== Complement C1r subcomponent (C1R) in Homo sapiens [P00736] (entries 1 to 189 of 378) ==

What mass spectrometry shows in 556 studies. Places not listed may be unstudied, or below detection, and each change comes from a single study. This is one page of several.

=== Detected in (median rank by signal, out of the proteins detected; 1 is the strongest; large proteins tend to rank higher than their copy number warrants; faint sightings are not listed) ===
* surgical drain fluid | rank 120 of 1700 (1 study)
* aortic valve | rank 210 of 3800 (1 study)
* liver perfusate | rank 45 of 170 (1 study)
* mural thrombus | rank 150 of 1700 (1 study)
* wound fluid | rank 100 of 750 (1 study)
* cerebrospinal fluid | rank 100 of 680 (34 studies, middle half 84 to 140)
* vitreous humor | rank 97 of 560 (3 studies, 93 to 110)
* thrombus | rank 200 of 2300 (1 study)
* aqueous humor | rank 120 of 740 (6 studies, 80 to 220)
* bile | rank 190 of 2000 (2 studies, 150 to 240)
* NP/inner annulus fibrosus | rank 150 of 990 (1 study)
* exhaled breath condensate | rank 80 of 270 (1 study)
* drain fluid | rank 190 of 1500 (1 study)
* blood plasma (Homo sapiens with Severe acute respiratory syndrome coronavirus 2) | rank 86 of 290 (1 study)
* nucleus pulposus | rank 150 of 830 (1 study)
* blood serum | rank 95 of 320 (35 studies, middle half 78 to 110)
* inner annulus fibrosus | rank 170 of 970 (1 study)
* uterine fluid | rank 270 of 2400 (1 study)
* pleura | rank 410 of 5500 (1 study)
* sonicate fluid | rank 240 of 1900 (2 studies, 140 to 350)
* blood | rank 180 of 950 (3 studies, 160 to 1000)
* intervertebral disc (Homo sapiens with Mycobacterium tuberculosis) | rank 220 of 1400 (1 study)
* blood plasma | rank 110 of 320 (72 studies, middle half 84 to 120)
* bronchoalveolar lavage fluid (Homo sapiens with Severe acute respiratory syndrome coronavirus 2) | rank 170 of 720 (1 study)
* outer annulus fibrosus | rank 260 of 1500 (1 study)
* exhaled breath condensate (Homo sapiens with Mycobacterium tuberculosis) | rank 100 of 240 (1 study)
* mitral valve | rank 290 of 1900 (2 studies, 200 to 370)
* carotid artery | rank 310 of 2200 (1 study)
* carotid atherosclerotic plaque | rank 370 of 3000 (2 studies, 350 to 390)
* follicular fluid | rank 220 of 980 (1 study)
* intervertebral disc | rank 260 of 1400 (1 study)
* synovial fluid | rank 120 of 310 (3 studies, 96 to 140)
* amniotic fluid | rank 300 of 1700 (2 studies, 270 to 330)
* gingival crevicular fluid | rank 220 of 880 (1 study)
* cord blood plasma | rank 93 of 150 (1 study)
* articular cartilage | rank 470 of 3800 (2 studies, 260 to 680)
* bronchoalveolar lavage fluid | rank 330 of 1800 (5 studies, 220 to 1300)
* mammary gland | rank 240 of 950 (1 study)
* lymph node perfusate | rank 320 of 1500 (1 study)
* platelet-rich fibrin | rank 130 of 180 (1 study)
* metastatic pancreatic ductal adenocarcinoma tumor | rank 790 of 7000 (1 study)
* seroma fluid | rank 140 of 210 (1 study)
* iPSC-derived retinal pigment epithelium | rank 880 of 7600 (1 study)
* breast | rank 530 of 2600 (5 studies, 410 to 1100)
* thoracic aorta | rank 870 of 6800 (1 study)
* pancreatic tumor stroma | rank 480 of 1900 (1 study)
* pancreatic tumor | rank 560 of 2600 (3 studies, 470 to 740)
* gingival crevicular fluid (Homo sapiens with microbial community) | rank 560 of 2500 (1 study)
* nasal secretions | rank 460 of 1400 (1 study)
* dermal interstitial fluid | rank 440 of 1300 (1 study)
* kidney perfusate | rank 220 of 310 (1 study)
* femoral artery | rank 740 of 3600 (1 study)
* liver metastasis | rank 1100 of 7000 (1 study)
* nasal mucosa | rank 800 of 4000 (1 study)
* infrarenal aorta | rank 620 of 2300 (1 study)
* coronary artery | rank 390 of 880 (1 study)
* head and neck squamous cell carcinoma tumor | rank 1300 of 9200 (1 study)
* urine | rank 440 of 1100 (6 studies, 6 to 1700)
* synovial membrane | rank 1100 of 7000 (1 study)
* retinal pigment epithelium | rank 1100 of 7100 (1 study)
* bile duct | rank 920 of 4600 (1 study)
* left atrium | rank 1100 of 5300 (1 study)
* tear fluid | rank 840 of 3000 (5 studies, 670 to 1800)
* ECRF24 cells | rank 880 of 3300 (1 study)
* ovarian carcinoma | rank 1000 of 4400 (1 study)
* tear fluid and conjunctival cells | rank 520 of 1100 (1 study)
* platelets | rank 980 of 3500 (3 studies, 320 to 2200)
* olfactory mucosa | rank 960 of 3300 (1 study)
* meninges | rank 880 of 2800 (2 studies, 800 to 960)
* colon | rank 1100 of 3600 (4 studies, 110 to 1900)
* mesenchymal stem cells | rank 1500 of 6800 (1 study)
* skin | rank 1100 of 3400 (9 studies, middle half 660 to 1400)
* urinary bladder | rank 1100 of 3100 (2 studies, 1000 to 1100)
* thyroid | rank 850 of 1900 (1 study)
* visceral adipose tissue | rank 910 of 2300 (3 studies, 700 to 1200)
* ovary | rank 930 of 2300 (1 study)
* 3D bone model | rank 1100 of 3300 (1 study)
* melanoma | rank 1500 of 6100 (2 studies, 1100 to 2000)
* kidney tubulointerstitium | rank 1600 of 6800 (1 study)
* subcutaneous adipose tissue | rank 1100 of 3100 (4 studies, 850 to 2300)
* iPSC-derived cardioids | rank 1400 of 4600 (1 study)
* ovarian tumor | rank 1800 of 7300 (3 studies, 1400 to 1800)
* colon submucosa/wall | rank 1100 of 3000 (1 study)
* right atrial appendage | rank 1300 of 3900 (1 study)
* oral squamous cell carcinoma | rank 1400 of 4600 (1 study)
* liver spheroids | rank 1700 of 5900 (1 study)
* ocular surface | rank 860 of 1600 (1 study)
* myospheres | rank 1100 of 2500 (1 study)
* liver | rank 1600 of 4800 (17 studies, middle half 1300 to 1800)
* skull bone marrow | rank 1500 of 4300 (1 study)
* skull | rank 1500 of 4200 (2 studies, 940 to 2100)
* HFFF-TERT fibroblasts (Homo sapiens with human cytomegalovirus) | rank 1800 of 5800 (1 study)
* pancreatic stroma | rank 1100 of 2000 (1 study)
* right atrium | rank 1700 of 5200 (2 studies, 1300 to 2100)
* thyroid gland | rank 1500 of 4000 (1 study)
* lung | rank 1200 of 2600 (9 studies, middle half 800 to 1500)
* DKFZ-BT40 cells | rank 1800 of 5600 (1 study)
* colorectal tumor | rank 1800 of 5100 (4 studies, 1400 to 2100)
* hepatocyte spheroids | rank 1500 of 3400 (2 studies, 870 to 2100)
* foreskin fibroblasts | rank 1400 of 3000 (1 study)
* fibroblasts (Homo sapiens with Human betaherpesvirus 5) | rank 2100 of 6900 (1 study)
* kidney cortex | rank 2000 of 6200 (1 study)
* colon mucosa | rank 1500 of 3300 (3 studies, 1200 to 1600)
* tonsil | rank 1500 of 3600 (2 studies, 730 to 2300)
* DKFZ-BT66 cells | rank 1900 of 5700 (1 study)
* lung tumor | rank 1800 of 4700 (5 studies, 510 to 2300)
* decidua | rank 1200 of 1900 (1 study)
* anus | rank 1300 of 2600 (1 study)
* adrenal gland | rank 2300 of 6900 (2 studies, 1500 to 3000)
* pheochromocytoma cells | rank 1600 of 3600 (1 study)
* adrenal medulla | rank 1300 of 2400 (1 study)
* choroid plexus organoids | rank 2200 of 6300 (1 study)
* valve interstitial cells | rank 2400 of 7600 (1 study)
* left atrial appendage | rank 1300 of 2200 (1 study)
* vertebra bone marrow | rank 2100 of 5400 (1 study)
* metastatic tumor | rank 1300 of 2100 (1 study)
* synovial fibroblasts | rank 2200 of 6000 (1 study)
* HFFF-TERT fibroblasts (Homo sapiens with Human betaherpesvirus 5) | rank 2300 of 6200 (1 study)
* prostate | rank 1500 of 2500 (2 studies, 1300 to 1600)
* skeletal muscle | rank 1900 of 4200 (5 studies, 720 to 2800)
* temporal artery | rank 1900 of 4200 (1 study)
* infected red blood cells (Plasmodium falciparum with Homo sapiens) | rank 1300 of 1900 (1 study)
* hepatocytes | rank 2000 of 4300 (6 studies, 1300 to 2600)
* heart left ventricle | rank 2500 of 6800 (2 studies, 1700 to 3300)
* breast tumor | rank 1900 of 3900 (4 studies, 1300 to 2600)
* sputum | rank 1600 of 2600 (1 study)
* paraganglioma | rank 1900 of 3500 (1 study)
* myocardium | rank 1700 of 2800 (1 study)
* primary hepatocytes | rank 2400 of 5400 (2 studies, 2300 to 2400)
* occipital artery | rank 2200 of 4200 (1 study)
* esophagus | rank 2600 of 5800 (3 studies, 1800 to 3200)
* interventricular septum | rank 2500 of 5400 (1 study)
* pelvis bone marrow | rank 2500 of 5500 (1 study)
* tumor | rank 2700 of 6200 (1 study)
* ileum | rank 2100 of 3500 (1 study)
* pericytes (Homo sapiens with Severe acute respiratory syndrome coronavirus 2) | rank 2800 of 6500 (1 study)
* vertebra | rank 2700 of 5700 (1 study)
* naive T cells | rank 2600 of 5400 (1 study)
* anterior lens capsule | rank 2700 of 5500 (1 study)
* pericytes | rank 2900 of 6500 (1 study)
* transplanted colon organoids | rank 3000 of 6700 (1 study)
* pericytes (Homo sapiens with Human immunodeficiency virus 1 with Severe acute respiratory syndrome coronavirus 2) | rank 3000 of 6500 (1 study)
* white matter | rank 3100 of 6900 (1 study)
* 143B cells | rank 2500 of 4500 (1 study)
* left ventricle | rank 2800 of 5600 (4 studies, 2100 to 4000)
* pancreatic neuroendocrine neoplasm | rank 3200 of 7000 (1 study)
* craniopharyngioma | rank 2300 of 3600 (1 study)
* exocrine pancreas parenchyma | rank 3000 of 5900 (1 study)
* HFFF2 cells | rank 3200 of 6700 (1 study)
* pelvis | rank 2900 of 5400 (1 study)
* dermal fibroblasts | rank 3100 of 6100 (4 studies, 2200 to 3700)
* HFFF-TERT fibroblasts | rank 3200 of 5700 (1 study)
* fibroblasts | rank 3500 of 7000 (2 studies, 2800 to 4200)
* soleus muscle | rank 2900 of 4700 (2 studies, 1800 to 3900)
* heart | rank 2800 of 4300 (2 studies, 2500 to 3100)
* high-grade glioma | rank 2900 of 4600 (1 study)
* peripheral blood mononuclear cells | rank 3500 of 6600 (1 study)
* pancreas | rank 3500 of 6400 (2 studies, 3400 to 3500)
* placenta barrier model | rank 3700 of 7000 (1 study)
* midbrain organoids | rank 3500 of 6300 (1 study)
* kidney tubules | rank 3200 of 5000 (1 study)
* brain | rank 3700 of 6300 (1 study)
* cultured adipocytes | rank 3700 of 6000 (1 study)
* fibroblasts (Homo sapiens with Murine respirovirus) | rank 4200 of 7300 (1 study)
* medulloblastoma | rank 4500 of 7700 (2 studies, 4200 to 4800)
* cerebral organoids | rank 4500 of 7800 (1 study)
* cholangiocytes | rank 4500 of 7500 (1 study)
* A549 cells | rank 4300 of 6800 (2 studies, 3400 to 5200)
* medulloblastoma tumor | rank 4800 of 8300 (1 study)
* kidney endothelial cells | rank 5300 of 8500 (1 study)
* BT-549 cells | rank 5000 of 7500 (1 study)
* liver endothelial cells | rank 5800 of 8400 (1 study)
* prefrontal cortex | rank 5900 of 8500 (1 study)

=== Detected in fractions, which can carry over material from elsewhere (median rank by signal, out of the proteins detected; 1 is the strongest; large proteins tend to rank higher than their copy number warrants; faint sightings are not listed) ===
* dental pulp stem cells, culture medium | rank 9 of 2300 (1 study)
* ASC52telo cells, extracellular vesicles | rank 13 of 3700 (1 study)
* HBEC34-KT cells, culture medium | rank 39 of 5000 (1 study)
* bone marrow mesenchymal stromal cells, culture medium | rank 25 of 1900 (1 study)
* breast fibroblasts, extracellular vesicles | rank 20 of 1100 (1 study)
* mesenchymal stromal cells, extracellular vesicles | rank 29 of 2200 (1 study)
* stem cells from human exfoliated deciduous teeth, culture medium | rank 30 of 2100 (1 study)
* myotubes, culture medium | rank 36 of 2500 (1 study)
* cancer-associated fibroblasts, culture medium | rank 34 of 2300 (2 studies, 24 to 45)
* cerebral organoids, extracellular vesicles | rank 29 of 1300 (1 study)
* adipose-derived mesenchymal stem cells, culture medium | rank 14 of 270 (1 study)
* T98G cells, culture medium | rank 20 of 450 (1 study)
* cerebrospinal fluid, extracellular vesicles | rank 26 of 680 (2 studies, 24 to 27)
* adipocytes, culture medium | rank 49 of 1600 (1 study)
* adipose-derived mesenchymal stromal cells, culture medium | rank 36 of 870 (4 studies, 20 to 67)
* WI-26 fibroblasts, culture medium | rank 57 of 2000 (1 study)